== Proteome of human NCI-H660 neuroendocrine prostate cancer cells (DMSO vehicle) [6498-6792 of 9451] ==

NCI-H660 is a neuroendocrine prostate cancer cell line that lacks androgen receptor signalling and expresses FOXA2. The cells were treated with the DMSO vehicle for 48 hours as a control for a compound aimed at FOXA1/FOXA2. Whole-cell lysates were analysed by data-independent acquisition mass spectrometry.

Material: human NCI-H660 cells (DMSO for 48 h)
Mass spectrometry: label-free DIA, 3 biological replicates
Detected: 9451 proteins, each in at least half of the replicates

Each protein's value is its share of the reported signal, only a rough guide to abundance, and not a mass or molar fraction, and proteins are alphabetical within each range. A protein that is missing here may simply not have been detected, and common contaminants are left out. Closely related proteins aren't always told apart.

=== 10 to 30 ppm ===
{"gene": "APBB2", "name": "Amyloid beta precursor protein binding family B member 2"}
{"gene": "BTBD2", "name": "BTB/POZ domain-containing protein 2"}
{"gene": "CCDC97", "name": "Coiled-coil domain-containing protein 97"}
{"gene": "COX11", "name": "Cytochrome c oxidase assembly protein COX11, mitochondrial"}
{"gene": "ENTPD6", "name": "Ectonucleoside triphosphate diphosphohydrolase 6"}
{"gene": "EPS8", "name": "Epidermal growth factor receptor kinase substrate 8"}
{"gene": "GNPTG", "name": "N-acetylglucosamine-1-phosphotransferase subunit gamma"}
{"gene": "IFT74", "name": "Intraflagellar transport protein 74 homolog"}
{"gene": "ITGA1", "name": "Integrin alpha-1"}
{"gene": "LPCAT4", "name": "Lysophospholipid acyltransferase LPCAT4"}
{"gene": "MAPK12", "name": "Mitogen-activated protein kinase 12"}
{"gene": "MED11", "name": "Mediator of RNA polymerase II transcription subunit 11"}
{"gene": "MMACHC", "name": "Cyanocobalamin reductase / alkylcobalamin dealkylase"}
{"gene": "PLD1", "name": "Phospholipase D1"}
{"gene": "PPP1R14D", "name": "Protein phosphatase 1 regulatory subunit 14D"}
{"gene": "PTMS", "name": "Parathymosin"}
{"gene": "RAD54L2", "name": "Helicase ARIP4"}
{"gene": "RNF25", "name": "E3 ubiquitin-protein ligase RNF25"}
{"gene": "RTEL1", "name": "Regulator of telomere elongation helicase 1"}
{"gene": "SCRN2", "name": "Secernin-2"}
{"gene": "SEMA4D", "name": "Semaphorin-4D"}
{"gene": "SKP2", "name": "S-phase kinase-associated protein 2"}
{"gene": "SOX2", "name": "Transcription factor SOX-2"}
{"gene": "TNFRSF10A", "name": "Tumor necrosis factor receptor superfamily member 10A"}
{"gene": "USP1", "name": "Ubiquitin carboxyl-terminal hydrolase 1"}
{"gene": "USP21", "name": "Ubiquitin carboxyl-terminal hydrolase 21"}
{"gene": "WBP4", "name": "WW domain-binding protein 4"}
{"gene": "WDSUB1", "name": "WD repeat, SAM and U-box domain-containing protein 1"}
{"gene": "ZBTB1", "name": "Zinc finger and BTB domain-containing protein 1"}
{"gene": "ZDHHC4", "name": "Palmitoyltransferase ZDHHC4"}

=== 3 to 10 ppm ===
{"gene": "ABCC10", "description": "ATP-binding cassette sub-family C member 10"}
{"gene": "ABHD17A", "description": "Alpha/beta hydrolase domain-containing protein 17A"}
{"gene": "ACBD6", "description": "Acyl-CoA-binding domain-containing protein 6"}
{"gene": "ACTR5", "description": "Actin-related protein 5"}
{"gene": "ACTR8", "description": "Actin-related protein 8"}
{"gene": "AMDHD1", "description": "Probable imidazolonepropionase"}
{"gene": "ANAPC16", "description": "Anaphase-promoting complex subunit 16"}
{"gene": "ANO10", "description": "Anoctamin-10"}
{"gene": "ANO8", "description": "Anoctamin-8"}
{"gene": "AP1S3", "description": "AP-1 complex subunit sigma-3"}
{"gene": "AP4M1", "description": "AP-4 complex subunit mu-1"}
{"gene": "AREL1", "description": "Apoptosis-resistant E3 ubiquitin protein ligase 1"}
{"gene": "ARHGAP45", "description": "Rho GTPase-activating protein 45"}
{"gene": "ARHGEF10L", "description": "Rho guanine nucleotide exchange factor 10-like protein"}
{"gene": "ARHGEF37", "description": "Rho guanine nucleotide exchange factor 37"}
{"gene": "ARNT", "description": "Aryl hydrocarbon receptor nuclear translocator"}
{"gene": "ASDURF", "description": "ASNSD1 upstream open reading frame protein"}
{"gene": "ATAD5", "description": "ATPase family AAA domain-containing protein 5"}
{"gene": "ATAT1", "description": "Alpha-tubulin N-acetyltransferase 1"}
{"gene": "B3GNT2", "description": "N-acetyllactosaminide beta-1,3-N-acetylglucosaminyltransferase 2"}
{"gene": "B4GALT5", "description": "Beta-1,4-galactosyltransferase 5"}
{"gene": "B4GAT1", "description": "Beta-1,4-glucuronyltransferase 1"}
{"gene": "B9D1", "description": "B9 domain-containing protein 1"}
{"gene": "BBS1", "description": "BBSome complex member BBS1"}
{"gene": "BCL9", "description": "B-cell CLL/lymphoma 9 protein"}
{"gene": "BCORL1", "description": "BCL-6 corepressor-like protein 1"}
{"gene": "BEND7", "description": "BEN domain-containing protein 7"}
{"gene": "BMF", "description": "Bcl-2-modifying factor"}
{"gene": "BOLA3", "description": "BolA-like protein 3"}
{"gene": "BRD9", "description": "Bromodomain-containing protein 9"}
{"gene": "BTN3A3", "description": "Butyrophilin subfamily 3 member A3"}
{"gene": "C1GALT1", "description": "Glycoprotein-N-acetylgalactosamine 3-beta-galactosyltransferase 1"}
{"gene": "C1GALT1C1", "description": "C1GALT1-specific chaperone 1"}
{"gene": "CABIN1", "description": "Calcineurin-binding protein cabin-1"}
{"gene": "CASZ1", "description": "Zinc finger protein castor homolog 1"}
{"gene": "CBX7", "description": "Chromobox protein homolog 7"}
{"gene": "CCDC43", "description": "Coiled-coil domain-containing protein 43"}
{"gene": "CCDC88C", "description": "Protein Daple"}
{"gene": "CCDC9", "description": "Coiled-coil domain-containing protein 9"}
{"gene": "CD58", "description": "Lymphocyte function-associated antigen 3"}
{"gene": "CDC37L1", "description": "Hsp90 co-chaperone Cdc37-like 1"}
{"gene": "CDT1", "description": "DNA replication factor Cdt1"}
{"gene": "CENPE", "description": "Centromere-associated protein E"}
{"gene": "CEP44", "description": "Centrosomal protein of 44 kDa"}
{"gene": "CEP70", "description": "Centrosomal protein of 70 kDa"}
{"gene": "CHST1", "description": "Carbohydrate sulfotransferase 1"}
{"gene": "CHSY1", "description": "Chondroitin sulfate synthase 1"}
{"gene": "CINP", "description": "Cyclin-dependent kinase 2-interacting protein"}
{"gene": "CLASRP", "description": "CLK4-associating serine/arginine rich protein"}
{"gene": "CLEC11A", "description": "C-type lectin domain family 11 member A"}
{"gene": "CMTR2", "description": "Cap-specific mRNA (nucleoside-2'-O-)-methyltransferase 2"}
{"gene": "CNKSR1", "description": "Connector enhancer of kinase suppressor of ras 1"}
{"gene": "COA5", "description": "Cytochrome c oxidase assembly factor 5"}
{"gene": "COX18", "description": "Cytochrome c oxidase assembly protein COX18, mitochondrial"}
{"gene": "CPNE8", "description": "Copine-8"}
{"gene": "CREBBP", "description": "CREB-binding protein"}
{"gene": "CSAD", "description": "Cysteine sulfinic acid decarboxylase"}
{"gene": "CTSO", "description": "Cathepsin O"}
{"gene": "CWC15", "description": "Spliceosome-associated protein CWC15 homolog"}
{"gene": "CWF19L2", "description": "CWF19-like protein 2"}
{"gene": "CXXC5", "description": "CXXC-type zinc finger protein 5"}
{"gene": "DAB2IP", "description": "Disabled homolog 2-interacting protein"}
{"gene": "DCAF5", "description": "DDB1- and CUL4-associated factor 5"}
{"gene": "DCAF6", "description": "DDB1- and CUL4-associated factor 6"}
{"gene": "DDX11", "description": "ATP-dependent DNA helicase DDX11"}
{"gene": "DEF6", "description": "Differentially expressed in FDCP 6 homolog"}
{"gene": "DENND11", "description": "DENN domain-containing protein 11"}
{"gene": "DENND2A", "description": "DENN domain-containing protein 2A"}
{"gene": "DLGAP4", "description": "Disks large-associated protein 4"}
{"gene": "DNAJC14", "description": "DnaJ homolog subfamily C member 14"}
{"gene": "DNAJC21", "description": "DnaJ homolog subfamily C member 21"}
{"gene": "DNMT3B", "description": "DNA (cytosine-5)-methyltransferase 3B"}
{"gene": "DOP1A", "description": "Protein DOP1A"}
{"gene": "DRAM2", "description": "DNA damage-regulated autophagy modulator protein 2"}
{"gene": "DTNA", "description": "Dystrobrevin alpha"}
{"gene": "E2F4", "description": "Transcription factor E2F4"}
{"gene": "E2F8", "description": "Transcription factor E2F8"}
{"gene": "EHBP1L1", "description": "EH domain-binding protein 1-like protein 1"}
{"gene": "EIF2AK3", "description": "Eukaryotic translation initiation factor 2-alpha kinase 3"}
{"gene": "EIF4E3", "description": "Eukaryotic translation initiation factor 4E type 3"}
{"gene": "EMC10", "description": "ER membrane protein complex subunit 10"}
{"gene": "ENTPD3", "description": "Ectonucleoside triphosphate diphosphohydrolase 3"}
{"gene": "EOGT", "description": "EGF domain-specific O-linked N-acetylglucosamine transferase"}
{"gene": "EPC2", "description": "Enhancer of polycomb homolog 2"}
{"gene": "EPHA2", "description": "Ephrin type-A receptor 2"}
{"gene": "ERCC5", "description": "DNA excision repair protein ERCC-5"}
{"gene": "EVI5L", "description": "EVI5-like protein"}
{"gene": "FAM177A1", "description": "Protein FAM177A1"}
{"gene": "FBLN7", "description": "Fibulin-7"}
{"gene": "FBXL8", "description": "F-box/LRR-repeat protein 8"}
{"gene": "FBXO44", "description": "F-box only protein 44"}
{"gene": "FBXO46", "description": "F-box only protein 46"}
{"gene": "FHL1", "description": "Four and a half LIM domains protein 1"}
{"gene": "FHOD1", "description": "FH1/FH2 domain-containing protein 1"}
{"gene": "FSD1", "description": "Fibronectin type III and SPRY domain-containing protein 1"}
{"gene": "GAS2L3", "description": "GAS2-like protein 3"}
{"gene": "GET1", "description": "Guided entry of tail-anchored proteins factor 1"}
{"gene": "GFI1", "description": "Zinc finger protein Gfi-1"}
{"gene": "GFOD1", "description": "Glucose-fructose oxidoreductase domain-containing protein 1"}
{"gene": "GGACT", "description": "Gamma-glutamylaminecyclotransferase"}
{"gene": "GPATCH4", "description": "G patch domain-containing protein 4"}
{"gene": "GTF2A2", "description": "Transcription initiation factor IIA subunit 2"}
{"gene": "HAUS3", "description": "HAUS augmin-like complex subunit 3"}
{"gene": "HEXD", "description": "Hexosaminidase D"}
{"gene": "HIVEP2", "description": "Transcription factor HIVEP2"}
{"gene": "HLA-DQB1", "description": "HLA class II histocompatibility antigen, DQ beta 1 chain"}
{"gene": "HMOX1", "description": "Heme oxygenase 1"}
{"gene": "HOOK2", "description": "Protein Hook homolog 2"}
{"gene": "HOXB6", "description": "Homeobox protein Hox-B6"}
{"gene": "HS3ST1", "description": "Heparan sulfate glucosamine 3-O-sulfotransferase 1"}
{"gene": "HS6ST1", "description": "Heparan-sulfate 6-O-sulfotransferase 1"}
{"gene": "HSP90AA4P", "description": "Putative heat shock protein HSP 90-alpha A4"}
{"gene": "IFT122", "description": "Intraflagellar transport protein 122 homolog"}
{"gene": "IFT70A", "description": "Intraflagellar transport protein 70A"}
{"gene": "IFT88", "description": "Intraflagellar transport protein 88 homolog"}
{"gene": "IGSF9B", "description": "Protein turtle homolog B"}
{"gene": "INO80E", "description": "INO80 complex subunit E"}
{"gene": "IQSEC1", "description": "IQ motif and SEC7 domain-containing protein 1"}
{"gene": "IRAK4", "description": "Interleukin-1 receptor-associated kinase 4"}
{"gene": "IRS2", "description": "Insulin receptor substrate 2"}
{"gene": "JRKL", "description": "Jerky protein homolog-like"}
{"gene": "KANK2", "description": "KN motif and ankyrin repeat domain-containing protein 2"}
{"gene": "KANSL3", "description": "KAT8 regulatory NSL complex subunit 3"}
{"gene": "KCTD3", "description": "BTB/POZ domain-containing protein KCTD3"}
{"gene": "KDM4C", "description": "Lysine-specific demethylase 4C"}
{"gene": "KDM6A", "description": "Lysine-specific demethylase 6A"}
{"gene": "KDM8", "description": "Bifunctional peptidase and arginyl-hydroxylase JMJD5"}
{"gene": "KLF3", "description": "Krueppel-like factor 3"}
{"gene": "KLHL22", "description": "Kelch-like protein 22"}
{"gene": "KLHL42", "description": "Kelch-like protein 42"}
{"gene": "LAMTOR5", "description": "Ragulator complex protein LAMTOR5"}
{"gene": "LENG1", "description": "Leukocyte receptor cluster member 1"}
{"gene": "LGALS3", "description": "Galectin-3"}
{"gene": "LONRF2", "description": "LON peptidase N-terminal domain and RING finger protein 2"}
{"gene": "LRP6", "description": "Low-density lipoprotein receptor-related protein 6"}
{"gene": "LRRC75A", "description": "Leucine-rich repeat-containing protein 75A"}
{"gene": "MAB21L4", "description": "Protein mab-21-like 4"}
{"gene": "MACO1", "description": "Macoilin"}
{"gene": "MAP4K2", "description": "Mitogen-activated protein kinase kinase kinase kinase 2"}
{"gene": "MAP6", "description": "Microtubule-associated protein 6"}
{"gene": "MAST4", "description": "Microtubule-associated serine/threonine-protein kinase 4"}
{"gene": "MASTL", "description": "Serine/threonine-protein kinase greatwall"}
{"gene": "MBP", "description": "Myelin basic protein"}
{"gene": "MCM10", "description": "Protein MCM10 homolog"}
{"gene": "MED13L", "description": "Mediator of RNA polymerase II transcription subunit 13-like"}
{"gene": "MED31", "description": "Mediator of RNA polymerase II transcription subunit 31"}
{"gene": "Mgu", "description": "Uroporphyrinogen-III synthase"}
{"gene": "MIGA1", "description": "Mitoguardin 1"}
{"gene": "MMAA", "description": "Methylmalonic aciduria type A protein, mitochondrial"}
{"gene": "MSL1", "description": "Male-specific lethal 1 homolog"}
{"gene": "MSL3", "description": "MSL complex subunit 3"}
{"gene": "MTHFR", "description": "Methylenetetrahydrofolate reductase (NADPH)"}
{"gene": "MTURN", "description": "Maturin"}
{"gene": "MYT1", "description": "Myelin transcription factor 1"}
{"gene": "NAA80", "description": "N-alpha-acetyltransferase 80"}
{"gene": "NAF1", "description": "H/ACA ribonucleoprotein complex non-core subunit NAF1"}
{"gene": "NCOA6", "description": "Nuclear receptor coactivator 6"}
{"gene": "NDUFA1", "description": "NADH dehydrogenase [ubiquinone] 1 alpha subcomplex subunit 1"}
{"gene": "NEURL4", "description": "Neuralized-like protein 4"}
{"gene": "NKAP", "description": "NF-kappa-B-activating protein"}
{"gene": "NMI", "description": "N-myc-interactor"}
{"gene": "NPAT", "description": "Protein NPAT"}
{"gene": "NPM3", "description": "Nucleoplasmin-3"}
{"gene": "NUDT15", "description": "Nucleotide triphosphate diphosphatase NUDT15"}
{"gene": "PAM", "description": "Peptidyl-glycine alpha-amidating monooxygenase"}
{"gene": "PAPOLG", "description": "Poly(A) polymerase gamma"}
{"gene": "PCGF1", "description": "Polycomb group RING finger protein 1"}
{"gene": "PCGF5", "description": "Polycomb group RING finger protein 5"}
{"gene": "PDK2", "description": "[Pyruvate dehydrogenase (acetyl-transferring)] kinase isozyme 2, mitochondrial"}
{"gene": "PDZD8", "description": "PDZ domain-containing protein 8"}
{"gene": "PEG3", "description": "Paternally-expressed gene 3 protein"}
{"gene": "PEX2", "description": "Peroxisome biogenesis factor 2"}
{"gene": "PFKFB3", "description": "6-phosphofructo-2-kinase/fructose-2,6-bisphosphatase 3"}
{"gene": "PHF21A", "description": "PHD finger protein 21A"}
{"gene": "PIAS1", "description": "E3 SUMO-protein ligase PIAS1"}
{"gene": "PKNOX1", "description": "Homeobox protein PKNOX1"}
{"gene": "PLEKHG4B", "description": "Pleckstrin homology domain-containing family G member 4B"}
{"gene": "PLEKHH3", "description": "Pleckstrin homology domain-containing family H member 3"}
{"gene": "PLSCR1", "description": "Phospholipid scramblase 1"}
{"gene": "PNPLA4", "description": "Patatin-like phospholipase domain-containing protein 4"}
{"gene": "POGK", "description": "Pogo transposable element with KRAB domain"}
{"gene": "POLR3K", "description": "DNA-directed RNA polymerase III subunit RPC10"}
{"gene": "POMP", "description": "Proteasome maturation protein"}
{"gene": "PPP3CC", "description": "Serine/threonine-protein phosphatase 2B catalytic subunit gamma isoform"}
{"gene": "PRKD2", "description": "Serine/threonine-protein kinase D2"}
{"gene": "PROSER3", "description": "Proline and serine-rich protein 3"}
{"gene": "PWWP2B", "description": "PWWP domain-containing protein 2B"}
{"gene": "PXMP4", "description": "Peroxisomal membrane protein 4"}
{"gene": "R3HDM2", "description": "R3H domain-containing protein 2"}
{"gene": "RABIF", "description": "Guanine nucleotide exchange factor MSS4"}
{"gene": "RDH10", "description": "Retinol dehydrogenase 10"}
{"gene": "RNF13", "description": "E3 ubiquitin-protein ligase RNF13"}
{"gene": "RNF139", "description": "E3 ubiquitin-protein ligase RNF139"}
{"gene": "RNFT1", "description": "E3 ubiquitin-protein ligase RNFT1"}
{"gene": "ROGDI", "description": "Protein rogdi homolog"}
{"gene": "RPAIN", "description": "RPA-interacting protein"}
{"gene": "RPS6KC1", "description": "Ribosomal protein S6 kinase delta-1"}
{"gene": "RUFY3", "description": "Protein RUFY3"}
{"gene": "SAC3D1", "description": "SAC3 domain-containing protein 1"}
{"gene": "SAMD12", "description": "Sterile alpha motif domain-containing protein 12"}
{"gene": "SCD", "description": "Stearoyl-CoA desaturase"}
{"gene": "SCO2", "description": "Protein SCO2 homolog, mitochondrial"}
{"gene": "SDC4", "description": "Syndecan-4"}
{"gene": "SELENON", "description": "Selenoprotein N"}
{"gene": "SESTD1", "description": "SEC14 domain and spectrin repeat-containing protein 1"}
{"gene": "SFMBT1", "description": "Scm-like with four MBT domains protein 1"}
{"gene": "SFXN5", "description": "Sideroflexin-5"}
{"gene": "SH3D19", "description": "SH3 domain-containing protein 19"}
{"gene": "SHROOM1", "description": "Protein Shroom1"}
{"gene": "SLC35B3", "description": "Adenosine 3'-phospho 5'-phosphosulfate transporter 2"}
{"gene": "SLC38A3", "description": "Sodium-coupled neutral amino acid transporter 3"}
{"gene": "SLC46A1", "description": "Proton-coupled folate transporter"}
{"gene": "SLC4A11", "description": "Solute carrier family 4 member 11"}
{"gene": "SLC5A6", "description": "Sodium-dependent multivitamin transporter"}
{"gene": "SMAD3", "description": "Mothers against decapentaplegic homolog 3"}
{"gene": "SMOC1", "description": "SPARC-related modular calcium-binding protein 1"}
{"gene": "SNAPC1", "description": "snRNA-activating protein complex subunit 1"}
{"gene": "SOCS6", "description": "Suppressor of cytokine signaling 6"}
{"gene": "SPNS1", "description": "Protein spinster homolog 1"}
{"gene": "ST7", "description": "Suppressor of tumorigenicity 7 protein"}
{"gene": "STK17B", "description": "Serine/threonine-protein kinase 17B"}
{"gene": "STX1A", "description": "Syntaxin-1A"}
{"gene": "TAB2", "description": "TGF-beta-activated kinase 1 and MAP3K7-binding protein 2"}
{"gene": "TADA2A", "description": "Transcriptional adapter 2-alpha"}
{"gene": "TADA3", "description": "Transcriptional adapter 3"}
{"gene": "TBC1D10A", "description": "TBC1 domain family member 10A"}
{"gene": "TESC", "description": "Calcineurin B homologous protein 3"}
{"gene": "TFAP2C", "description": "Transcription factor AP-2 gamma"}
{"gene": "TGFBI", "description": "Transforming growth factor-beta-induced protein ig-h3"}
{"gene": "TGIF1", "description": "Homeobox protein TGIF1"}
{"gene": "TINF2", "description": "TERF1-interacting nuclear factor 2"}
{"gene": "TMEM101", "description": "Transmembrane protein 101"}
{"gene": "TMEM237", "description": "Transmembrane protein 237"}
{"gene": "TMEM276", "description": "Transmembrane protein 276"}
{"gene": "TMEM63A", "description": "Mechanosensitive cation channel TMEM63A"}
{"gene": "TMOD1", "description": "Tropomodulin-1"}
{"gene": "TMPPE", "description": "Transmembrane protein with metallophosphoesterase domain"}
{"gene": "TNK2", "description": "Activated CDC42 kinase 1"}
{"gene": "TRADD", "description": "Tumor necrosis factor receptor type 1-associated DEATH domain protein"}
{"gene": "TRIM13", "description": "E3 ubiquitin-protein ligase TRIM13"}
{"gene": "TRNAU1AP", "description": "tRNA selenocysteine 1-associated protein 1"}
{"gene": "TSC1", "description": "Hamartin"}
{"gene": "TTF2", "description": "Transcription termination factor 2"}
{"gene": "UBE2G1", "description": "Ubiquitin-conjugating enzyme E2 G1"}
{"gene": "UBE2W", "description": "Ubiquitin-conjugating enzyme E2 W"}
{"gene": "UBN2", "description": "Ubinuclein-2"}
{"gene": "ULK1", "description": "Serine/threonine-protein kinase ULK1"}
{"gene": "USP12", "description": "Ubiquitin carboxyl-terminal hydrolase 12"}
{"gene": "USP32", "description": "Ubiquitin carboxyl-terminal hydrolase 32"}
{"gene": "VPS54", "description": "Vacuolar protein sorting-associated protein 54"}
{"gene": "VWA5B2", "description": "von Willebrand factor A domain-containing protein 5B2"}
{"gene": "WDR19", "description": "WD repeat-containing protein 19"}
{"gene": "XRCC4", "description": "DNA repair protein XRCC4"}
{"gene": "YBX3", "description": "Y-box-binding protein 3"}
{"gene": "YIF1A", "description": "Protein YIF1A"}
{"gene": "YIF1B", "description": "Protein YIF1B"}
{"gene": "ZC3H12C", "description": "Probable ribonuclease ZC3H12C"}
{"gene": "ZC3H3", "description": "Zinc finger CCCH domain-containing protein 3"}
{"gene": "ZFP37", "description": "Zinc finger protein 37 homolog"}
{"gene": "ZNF264", "description": "Zinc finger protein 264"}
{"gene": "ZNF507", "description": "Zinc finger protein 507"}
{"gene": "ZNF564", "description": "Zinc finger protein 564"}
{"gene": "ZNF667", "description": "Zinc finger protein 667"}
{"gene": "ZNF680", "description": "Zinc finger protein 680"}
{"gene": "ZNF737", "description": "Zinc finger protein 737"}